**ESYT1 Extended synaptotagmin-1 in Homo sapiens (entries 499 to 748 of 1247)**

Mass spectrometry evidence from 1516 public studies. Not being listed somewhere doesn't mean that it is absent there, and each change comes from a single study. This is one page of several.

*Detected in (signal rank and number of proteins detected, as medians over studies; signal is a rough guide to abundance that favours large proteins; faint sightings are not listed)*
* kidney cortex; rank 680 of 3100 (3 studies, 430 to 1100)
* lung; rank 700 of 3400 (9 studies, middle half 630 to 1000)
* KM12SM cells; rank 1000 of 6700 (1 study)
* HGEK-16 gingival keratinocytes; rank 680 of 3100 (1 study)
* OSU-CLL cells; rank 350 of 840 (1 study)
* blood serum; rank 440 of 1300 (1 study)
* kidney tubulointerstitium; rank 1000 of 6800 (1 study)
* neural progenitor cells; rank 990 of 6500 (4 studies, 710 to 3100)
* OECM-1 cells; rank 1000 of 6700 (1 study)
* colorectal cancer organoids; rank 830 of 4600 (4 studies, 620 to 1700)
* tumor; rank 970 of 6200 (1 study)
* endometrial organoids; rank 400 of 1100 (1 study)
* microglia; rank 1000 of 7200 (1 study)
* DLD-1 cells; rank 760 of 3800 (9 studies, middle half 600 to 890)
* ReN-derived astrocytes; rank 600 of 2300 (1 study)
* pancreatic tumor epithelium; rank 700 of 3200 (1 study)
* HAP1 cells; rank 1000 of 7000 (12 studies, middle half 500 to 1600)
* tonsil; rank 740 of 3600 (2 studies, 700 to 790)
* EGI-1 cells; rank 950 of 5800 (1 study)
* HPNE cells; rank 880 of 4900 (1 study)
* endometrium; rank 790 of 4000 (1 study)
* VL-17A cells; rank 980 of 6100 (1 study)
* IGROV1 cells; rank 900 of 5200 (1 study)
* Huh7 cells (Homo sapiens with Zika virus); rank 540 of 1800 (1 study)
* soleus muscle; rank 860 of 4700 (2 studies, 600 to 1100)
* HEK293 cells; rank 930 of 5500 (52 studies, middle half 570 to 1200)
* AMO-1 cells; rank 790 of 3900 (2 studies, 710 to 870)
* HEL cells; rank 930 of 5500 (1 study)
* midbrain organoids; rank 1000 of 6300 (1 study)
* NCI-H292 cells; rank 570 of 2000 (1 study)
* HGEK-16 gingival keratinocytes (Homo sapiens with Aggregatibacter actinomycetemcomitans); rank 730 of 3300 (1 study)
* urinary bladder; rank 700 of 3100 (2 studies, 580 to 820)
* differentiated neurons; rank 720 of 3200 (1 study)
* JSQ-3 cells; rank 720 of 3300 (1 study)
* MIA PaCa-2 cells; rank 910 of 5200 (12 studies, middle half 660 to 1400)
* hepatocyte spheroids; rank 720 of 3200 (3 studies, 650 to 1000)
* A549 cells (Homo sapiens with Severe acute respiratory syndrome coronavirus 2); rank 810 of 4100 (4 studies, 520 to 1300)
* NCI-H23 cells; rank 940 of 5400 (2 studies, 900 to 980)
* ACHN cells; rank 750 of 3400 (1 study)
* cytotrophoblast progenitor cells; rank 690 of 2900 (1 study)
* placental villi; rank 730 of 3200 (1 study)
* trophoblast stem cells; rank 930 of 5200 (2 studies, 480 to 1400)
* melanoma; rank 1100 of 7300 (3 studies, 480 to 2100)
* SCC61 cells; rank 740 of 3300 (1 study)
* cartilage chondrocytes; rank 720 of 3100 (1 study)
* colorectal tumor; rank 830 of 4000 (5 studies, 420 to 2300)
* tumor pericytes; rank 980 of 5600 (1 study)
* colon; rank 860 of 4300 (8 studies, middle half 730 to 1400)
* HGEK-16 gingival keratinocytes (Homo sapiens with Aggregatibacter aphrophilus with Aggregatibacter actinomycetemcomitans); rank 750 of 3300 (1 study)
* gingival epithelial cells; rank 440 of 1100 (1 study)
* BEAS-2B cells; rank 940 of 5100 (2 studies, 840 to 1000)
* medulloblastoma; rank 1200 of 7700 (2 studies, 830 to 1500)
* HMy2.C1R cells; rank 1200 of 7700 (1 study)
* LOUCY cells; rank 800 of 3600 (1 study)
* HaCaT cells; rank 930 of 4900 (6 studies, 350 to 2000)
* BPH1 cells; rank 530 of 1600 (1 study)
* HCT116 cells; rank 950 of 5100 (34 studies, middle half 770 to 1200)
* 2102Ep cells; rank 760 of 3200 (1 study)
* iPSC-derived cortical neurons; rank 990 of 5500 (2 studies, 840 to 1200)
* SGBS preadipocytes; rank 690 of 2600 (1 study)
* right atrium; rank 980 of 5200 (2 studies, 850 to 1100)
* H9 embryonic stem cells; rank 910 of 4600 (1 study)
* thyroid gland; rank 850 of 4000 (3 studies, 750 to 890)
* mammary xenograft tumor (Homo sapiens with Mus musculus); rank 1200 of 8100 (1 study)
* H292 cells; rank 560 of 1700 (1 study)
* intracellular in epithelial cells (Pseudomonas aeruginosa with Homo sapiens); rank 880 of 4200 (1 study)
* skin tumor; rank 1100 of 6500 (1 study)
* naive B cells; rank 780 of 3300 (2 studies, 550 to 1000)
* lymphoma cell lines; rank 1300 of 9100 (1 study)
* SK-MEL-147 cells; rank 1200 of 8000 (1 study)
* stem cell-derived islets; rank 940 of 4700 (1 study)
* H460 cells; rank 950 of 4800 (2 studies, 880 to 1000)
* epidermal keratinocytes; rank 800 of 3400 (2 studies, 180 to 1400)
* vertebra; rank 1000 of 5700 (1 study)
* SH-SY5Y cells; rank 1200 of 7100 (15 studies, middle half 740 to 1400)
* KM12C cells; rank 1100 of 6800 (1 study)
* RCC4 cells; rank 1100 of 6300 (1 study)
* articular chondrocytes; rank 1200 of 7200 (1 study)
* MD55A3 cells; rank 1200 of 7700 (1 study)
* liver; rank 950 of 4700 (21 studies, middle half 700 to 1200)
* HT-29 cells; rank 1200 of 7100 (6 studies, 560 to 1700)
* Merkel cell carcinoma xenograft tumor (Homo sapiens with Mus musculus); rank 1400 of 11000 (1 study)
* bone marrow leukemic blasts; rank 650 of 2200 (1 study)
* UPMD2 cells; rank 780 of 3200 (1 study)
* 786-O cells; rank 610 of 1900 (2 studies, 510 to 710)
* hepatocytes; rank 840 of 3500 (7 studies, 410 to 1500)
* left atrium; rank 1000 of 5300 (1 study)
* pancreatic tumor stroma; rank 620 of 1900 (1 study)
* BE(2)-C cells; rank 1000 of 5400 (2 studies, 850 to 1200)
* Capan-2 cells; rank 850 of 3700 (2 studies, 670 to 1000)
* colorectal adenoma; rank 1000 of 5200 (2 studies)
* T-ALL cells; rank 980 of 4800 (2 studies, 680 to 1300)
* occipital artery; rank 920 of 4200 (1 study)
* temporal artery; rank 920 of 4200 (1 study)
* iPSC-derived cardiomyocytes; rank 970 of 4600 (8 studies, middle half 820 to 1200)
* induced neurons; rank 1100 of 5900 (5 studies, 950 to 1400)
* A431 cells; rank 1100 of 6200 (4 studies, 990 to 1300)
* MM.1S cells; rank 1100 of 5600 (8 studies, middle half 800 to 1500)
* OCI-Ly1 cells; rank 1300 of 7900 (1 study)
* HMEC-1 cells; rank 830 of 3300 (1 study)
* blood; rank 840 of 3400 (1 study)
* LS1034 cells; rank 1300 of 7900 (1 study)
* bronchoalveolar lavage fluid; rank 820 of 3200 (2 studies, 600 to 1000)
* SK-N-SH cells (Homo sapiens with Severe acute respiratory syndrome coronavirus 2); rank 990 of 4600 (1 study)
* NP/inner annulus fibrosus; rank 460 of 990 (1 study)
* cerebral organoids; rank 1100 of 5400 (7 studies, 360 to 1400)
* Jurkat cells; rank 1200 of 6200 (17 studies, middle half 750 to 1400)
* NCM460 cells; rank 540 of 1300 (1 study)
* adipose-derived stem cells; rank 820 of 3100 (1 study)
* kidney; rank 880 of 3600 (6 studies, 500 to 1400)
* MelJuSo cells; rank 1000 of 5000 (2 studies, 360 to 1700)
* OPM-2 cells; rank 1300 of 8100 (1 study)
* blood neutrophils; rank 920 of 3900 (8 studies, middle half 750 to 1000)
* SK-HEP-1 cells; rank 890 of 3600 (1 study)
* HEK293T cells (Homo sapiens with Severe acute respiratory syndrome coronavirus 2); rank 1100 of 5200 (1 study)
* iPSC-derived microglia; rank 1000 of 4800 (4 studies, 810 to 2000)
* pancreatic β-like cell spheroids; rank 720 of 2400 (1 study)
* spleen; rank 840 of 3200 (1 study)
* oral squamous cell carcinoma tissue; rank 610 of 1700 (1 study)
* HT-1080 cells; rank 1100 of 5000 (5 studies, 420 to 1200)
* HK-2 cells (Homo sapiens with Severe acute respiratory syndrome coronavirus 2); rank 990 of 4300 (1 study)
* C1R cells; rank 710 of 2200 (1 study)
* T2 cells; rank 1000 of 4700 (1 study)
* 92-1 cells; rank 820 of 2900 (1 study)
* epithelium overlying fibroblastic foci; rank 760 of 2500 (1 study)
* RD cells (Homo sapiens with Enterovirus A71); rank 770 of 2600 (1 study)
* leukocytes; rank 450 of 880 (1 study)
* AC16 cells (Homo sapiens with Severe acute respiratory syndrome coronavirus 2); rank 1000 of 4400 (1 study)
* pancreatic islets; rank 1000 of 4700 (3 studies, 550 to 1000)
* trigeminal ganglion; rank 730 of 2300 (1 study)
* NCI-H1650 cells; rank 880 of 3300 (1 study)
* SK-N-BE(2) cells (Homo sapiens with Human alphaherpesvirus 3); rank 1100 of 5600 (1 study)
* HK-2 cells; rank 1000 of 4600 (2 studies, 640 to 1400)
* oral squamous cell carcinoma; rank 1000 of 4600 (1 study)
* brain; rank 1000 of 4500 (4 studies, 830 to 1300)
* Kasumi-1 cells; rank 1100 of 5000 (2 studies, 380 to 1800)
* liver metastasis; rank 1300 of 7000 (1 study)
* HEK293T cells; rank 1100 of 5200 (47 studies, middle half 790 to 1300)
* BT12 cells; rank 740 of 2400 (1 study)
* ALL-SIL cells; rank 890 of 3300 (1 study)
* Huh7 cells (Homo sapiens with Severe acute respiratory syndrome coronavirus 2); rank 1200 of 5900 (2 studies, 260 to 2100)
* thrombus; rank 660 of 1800 (2 studies, 240 to 1100)
* Caki-1 cells; rank 730 of 2200 (3 studies, 580 to 1000)
* BeWo b30 cells; rank 990 of 4000 (1 study)
* iPSC-derived midbrain progenitor cells; rank 1300 of 6700 (1 study)
* KM12L4a cells; rank 1200 of 5600 (1 study)
* jejunal mucosa; rank 1300 of 6400 (1 study)
* Caki-2 cells; rank 900 of 3300 (1 study)
* appendix; rank 710 of 2000 (1 study)
* BLM cells; rank 1400 of 7700 (1 study)
* LS174T cells; rank 1100 of 4700 (2 studies, 800 to 1400)
* retinal pigment epithelium; rank 1300 of 7100 (1 study)
* SUIT-2 cells; rank 760 of 2300 (2 studies, 480 to 1000)
* epidermis of skin equivalent; rank 960 of 3700 (1 study)
* neutrophils; rank 880 of 3100 (4 studies, 700 to 1600)
* pancreatic stroma; rank 720 of 2000 (1 study)
* tumor-associated macrophages; rank 1100 of 4700 (2 studies, 340 to 1800)
* SK-N-BE(2) cells; rank 1300 of 6600 (2 studies, 1100 to 1500)
* PEER cells; rank 940 of 3400 (1 study)
* exocrine pancreas; rank 1200 of 5800 (2 studies, 950 to 1500)
* femoral artery; rank 980 of 3600 (1 study)
* LP-1 cells; rank 1500 of 8100 (1 study)
* mural thrombus; rank 680 of 1700 (1 study)
* right ventricle myocardium; rank 830 of 2600 (1 study)
* primary hepatocytes; rank 1100 of 4900 (3 studies, 890 to 1200)
* Caco-2 cells; rank 1100 of 4900 (6 studies, 490 to 2600)
* ECRF24 cells; rank 950 of 3300 (1 study)
* iPSC-derived cardiomyocyte differentiation culture; rank 1100 of 4400 (1 study)
* decidua; rank 720 of 1900 (1 study)
* pancreatic ductal adenocarcinoma cells; rank 630 of 1400 (1 study)
* glioblastoma tumor; rank 930 of 3100 (1 study)
* neuroblastoma cells; rank 1000 of 3800 (1 study)
* skin organoid epidermis; rank 1400 of 7100 (1 study)
* brainstem organoids; rank 920 of 3000 (1 study)
* medulloblastoma tumor; rank 1500 of 8300 (1 study)
* transplanted colon organoids; rank 1100 of 4700 (1 study)
* occipital cortex; rank 1000 of 3800 (1 study)
* olfactory mucosa; rank 980 of 3300 (1 study)
* iPSC-derived podocytes; rank 990 of 3400 (1 study)
* frontal cortex; rank 1000 of 3700 (5 studies, 770 to 1700)
* vertebral bone marrow; rank 470 of 760 (1 study)
* neural stem cell spheroids; rank 880 of 2600 (1 study)
* MO3.13 cells; rank 700 of 1700 (3 studies, 570 to 1100)
* circulating osteoprogenitor cells; rank 910 of 2900 (1 study)
* SK-MEL-239 cells; rank 1200 of 4700 (1 study)
* bone marrow mesenchymal progenitor cells; rank 1000 of 3500 (1 study)
* OE33 cells; rank 1200 of 4600 (2 studies, 470 to 1800)
* gastric tumor stroma; rank 680 of 1500 (1 study)
* ovary; rank 1000 of 3600 (2 studies, 930 to 1100)
* Ramos cells; rank 1200 of 4500 (5 studies, 750 to 1600)
* NCI-H2030 cells; rank 1300 of 5600 (2 studies, 790 to 1800)
* SeAx cells; rank 1000 of 3500 (1 study)
* HCC38 cells; rank 540 of 960 (1 study)
* pancreas; rank 1000 of 3600 (6 studies, 220 to 1300)
* sputum; rank 820 of 2200 (2 studies, 630 to 1000)
* parietal cortex; rank 1100 of 3700 (1 study)
* temporal lobe; rank 1100 of 3800 (1 study)
* HCC1937 cells; rank 1100 of 4100 (1 study)
* temporal cortex; rank 1200 of 4800 (2 studies, 1100 to 1400)
* iPSC-derived neurons; rank 1500 of 6800 (6 studies, 600 to 1600)
* MFM223 and MDA-MB-231 cells; rank 1500 of 6900 (1 study)
* trophectoderm-like cells; rank 1600 of 8600 (1 study)
* pheochromocytoma cells; rank 1100 of 3600 (1 study)
* JeKo-1 cells; rank 1300 of 5500 (1 study)
* IMR-32 cells; rank 1000 of 3200 (1 study)
* Hs 766T cells; rank 930 of 2700 (1 study)
* left ventricle; rank 1300 of 5000 (5 studies, 1000 to 2300)
* OMM2.5 cells; rank 1000 of 3400 (1 study)
* colon organoids; rank 1300 of 4800 (2 studies, 1100 to 1400)
* melanoma tumor; rank 940 of 2700 (1 study)
* A549-ACE2 cells (Homo sapiens with Severe acute respiratory syndrome-related coronavirus); rank 1400 of 5700 (1 study)
* cerebral cortex; rank 1400 of 5500 (5 studies, 1100 to 1800)
* 1411H cells; rank 840 of 2100 (1 study)
* SK-BR-3 cells; rank 1400 of 5600 (3 studies, 650 to 2600)
* LUHMES cells; rank 1300 of 4700 (2 studies, 1100 to 1400)
* head and neck squamous cell carcinoma tumor; rank 1800 of 9200 (1 study)
* alveolar type 2 epithelial cells; rank 950 of 2600 (1 study)
* glioblastoma cells; rank 1100 of 3600 (7 studies, 390 to 1500)
* HSC-6 cells; rank 1100 of 3200 (1 study)
* amnion; rank 860 of 2100 (1 study)
* colon goblet cells; rank 1600 of 6800 (1 study)
* prostate; rank 1300 of 4700 (2 studies, 1200 to 1400)
* gastric tumor tissue; rank 730 of 1500 (1 study)
* meninges; rank 1000 of 2800 (2 studies, 910 to 1100)
* right atrial appendage; rank 1200 of 3900 (1 study)
* Burkitt lymphoma tumor; rank 1300 of 4900 (1 study)
* HepaRG cells; rank 900 of 2200 (3 studies, 530 to 960)
* LPS141 cells; rank 1600 of 6600 (1 study)
* MCF7-TR cells; rank 690 of 1300 (1 study)
* lung airway cells; rank 750 of 1500 (1 study)
* honeycomb cyst airway; rank 1200 of 3500 (1 study)
* P12-ICHIKAWA cells; rank 1100 of 3300 (1 study)
* MNT-1 cells; rank 1500 of 5800 (2 studies, 700 to 2300)
* esophageal epithelium; rank 990 of 2500 (1 study)
* gastric tumor tissue immune cells; rank 800 of 1600 (1 study)
* SK-N-BE(2)-C cells; rank 1400 of 4700 (1 study)
* KURAMOCHI cells; rank 1400 of 5100 (1 study)
* ileum; rank 1200 of 3500 (1 study)
* breast lobules; rank 600 of 900 (1 study)
* heart left ventricle; rank 1100 of 3100 (5 studies, 720 to 1600)
* maternal-fetal contact region; rank 700 of 1200 (1 study)
* substantia nigra; rank 1400 of 5000 (2 studies, 1300 to 1600)
* ACH-3P cells; rank 1000 of 2600 (1 study)
* air-liquid interface bronchial epithelial cultures (Homo sapiens with Rhinovirus C); rank 890 of 1900 (1 study)
* C3A cells; rank 1200 of 3400 (1 study)
* KARPAS-45 cells; rank 1200 of 3400 (1 study)
* hippocampus; rank 1300 of 4200 (3 studies, 710 to 2300)
* iPSC-derived neural stem cells (Homo sapiens with Dengue virus); rank 800 of 1500 (1 study)
* aortic valve; rank 1300 of 3800 (1 study)
* nasal epithelium ALI culture (Homo sapiens with Severe acute respiratory syndrome coronavirus 2); rank 1400 of 4300 (1 study)